GEA1 ARF guanine-nucleotide exchange factor 1 in Saccharomyces cerevisiae

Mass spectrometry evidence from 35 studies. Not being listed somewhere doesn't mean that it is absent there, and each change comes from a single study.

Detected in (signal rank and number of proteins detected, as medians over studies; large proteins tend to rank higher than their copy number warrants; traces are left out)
  cultured cells [no. 2100 of 3800 (29 studies, middle half 1400 to 2300)]

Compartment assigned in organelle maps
  cytosol [yeast cells]

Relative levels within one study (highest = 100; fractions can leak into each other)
  fractions of cultured cells: cytosol 100, 3,000 g pellet 37, 1,000 g pellet 29, 24,000 g pellet 10

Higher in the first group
  Saccharomyces cerevisiae cells | 37 °C for 60 min vs 25 °C, wild type | 3.2x (n=3)
  Saccharomyces cerevisiae cells | 42 °C for 60 min vs 25 °C, Hsf1-depleted Msn2/4-deleted cells | 3.1x (n=3)

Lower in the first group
  wild-type Saccharomyces cerevisiae cells grown in SCD medium | tunicamycin (4 h) vs untreated, in rpn4 deletion cells | 1.6x (n=4)
  soluble fraction of Saccharomyces cerevisiae cultures | 46 °C for 10 min vs 25 °C | quantified only in 25 °C (n=3)
  soluble fraction of Saccharomyces cerevisiae cultures | 46 °C for 30 min vs 25 °C | quantified only in 25 °C (n=3)
  haploid Saccharomyces cerevisiae cells grown in SCD medium | prior heat shock vs no heat shock, 1 h glucose starvation | 2.1x (n=4)

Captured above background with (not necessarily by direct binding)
  anti-ALFA pull-downs from Saccharomyces cerevisiae cells | ALFA-tagged Lcb1 lacking transmembrane helix 1 pull-down vs untagged control pull-down | 2.1x (n=3)

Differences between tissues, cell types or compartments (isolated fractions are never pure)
  Saccharomyces cerevisiae cells expressing Elo3 bait grown in SCD complete medium | Elo3-isolated ER membranes vs whole cell lysate | 2.4x higher (n=3)